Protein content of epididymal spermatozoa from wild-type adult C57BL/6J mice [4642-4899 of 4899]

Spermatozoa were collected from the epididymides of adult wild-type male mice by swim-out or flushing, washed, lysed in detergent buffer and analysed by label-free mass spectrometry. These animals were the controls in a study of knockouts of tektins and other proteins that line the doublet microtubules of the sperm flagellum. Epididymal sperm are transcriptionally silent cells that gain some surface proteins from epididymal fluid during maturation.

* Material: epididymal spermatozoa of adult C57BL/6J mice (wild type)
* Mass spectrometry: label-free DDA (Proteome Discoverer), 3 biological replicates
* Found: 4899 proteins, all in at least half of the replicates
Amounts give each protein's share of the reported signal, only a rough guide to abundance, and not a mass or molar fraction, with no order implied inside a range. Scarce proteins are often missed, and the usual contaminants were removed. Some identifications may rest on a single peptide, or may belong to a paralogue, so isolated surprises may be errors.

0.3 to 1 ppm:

* 1700029H14Rik
* Abca5
* Abhd2
* Abhd4
* Abr
* Acbd6
* Adam17
* Adat3
* Agfg2
* Agpat5
* Alas1
* Alg10b
* Antkmt
* Arfrp1
* Arrb1
* B9d1
* C1qc
* Card19
* Ccar1
* Ccdc127
* Cd180
* Cd38
* Cdk4
* Ciao2b
* Clip1
* Cluap1
* Coil
* Comp
* Cracd
* Creb1
* Cst6
* Cuta
* Cux2
* Cygb
* Cypt12
* Dcun1d2
* Dennd4c
* Dennd6a
* Dhrsx
* Dhx30
* Dnajc8
* Dpp9
* Eif1a
* Erbin
* Esrp1
* Evl
* Exoc6b
* Exosc7
* Fadd
* Fam187a
* Fbn1
* Fbxo4
* Fpgs
* Galnt7
* Gca
* Gemin4
* Get1
* Gipc1
* Gmpr
* Hax1
* Hbs1l
* Hmgn3
* Hook3
* Hsd3b7
* Iap
* Igkv12-41
* Il1rap
* Il6st
* Lbp
* Lelp1
* Lemd3
* Lgals9
* Lrrc14
* Ltn1
* Mak
* Mapk8ip3
* Mapkapk2
* Mark3
* Mblac2
* Mgat4d
* Mid1ip1
* Mrc2
* Mrpl19
* Mrpl27
* Mrpl3
* Mrpl37
* Mrps17
* Mrps30
* Mrps5
* Myh6
* Nmt2
* Nup37
* Ovca2
* Pals2
* Pawr
* Pex10
* Pex26
* Pex5
* Pigp
* Pik3ca
* Pon3
* Ppp1r12c
* Ppp2r3a
* Prpf31
* Uncharacterized protein C1orf185 homolog (Q9CPZ3)
* Rab23
* Rabl3
* Ranbp10
* Rbmxl2
* Rfesd
* Rgsl1
* Rnf14
* Rnf170
* Scap
* Scyl3
* Serpinb2
* Sfxn4
* Smarca2
* Smarcd2
* Sms
* Sncg
* Snrnp70
* Sntb2
* Snx27
* Sorl1
* Sp3
* Spem3
* Spint1
* Stard4
* Stk25
* Stx6
* Stxbp1
* Stxbp5l
* Stxbp6
* Supt4h1a
* Syvn1
* Tbc1d10b
* Tbc1d20
* Tbk1
* Tcp11x2
* Tgoln2
* Thoc7
* Timm29
* Tjp1
* Tmem217
* Tmem9b
* Tor1a
* Trappc2l
* Trip12
* Tspan8
* Ttc8
* Ttll7
* Tubb6
* Usp19
* Vav2
* Vhl
* Vps18
* Vps33a
* Vsig10
* Wdr35
* Wdr88
* Xpot
* Xrcc6
* Zcchc8
* Znf207
* Zng1

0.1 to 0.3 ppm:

* Abcc10
* Afg2a
* Akap1
* Allc
* Ap4e1
* Baz2b
* Ccdc90b
* Cd44
* Cdc14b
* Cisd3
* Cnot1
* Cntfr
* Cpeb2
* Cpsf2
* Cyp39a1
* Cyth4
* Daam1
* Dcaf10
* Ddx3y
* Dffa
* Dop1b
* Dync2li1
* Efna1
* Elp5
* Emc10
* Engase
* Fam170a
* Fam243
* Fbxl13
* Fbxl15
* Fibp
* Fmnl3
* Gm56924
* Gpc1
* H2-T23
* Hdac3
* Hivep1
* Ift57
* Igf2r
* Itsn1
* Klhl42
* Kpna2
* Lifr
* Lipt1
* Lrrc3
* Lrsam1
* Ltbp4
* Mrpl35
* Nelfcd
* Nop2
* Nt5dc3
* Nxn
* Pdcl
* Pdlim4
* Pdlim7
* Phc1
* Pik3r4
* Ppm1h
* Ppt2
* Prg4
* Prpf3
* Ptdss2
* Protein C3orf33 homolog (Q8BN57)
* Qsox2
* Ric8a
* Rnf2
* Rpap3
* Rtn1
* S100a13
* Samd9l
* Scrn1
* Slc7a15
* Slc9a1
* Smoc2
* Snap47
* Snx8
* Sugct
* Thada
* Tjp2
* Tktl2
* Tmem201
* Tmem232
* Tmem245
* Tmem89
* Tspan14
* Ulk3
* Utrn
* Vipas39
* Vps50
* Zc2hc1b
* Zhx2

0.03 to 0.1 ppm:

* Tbc1d2b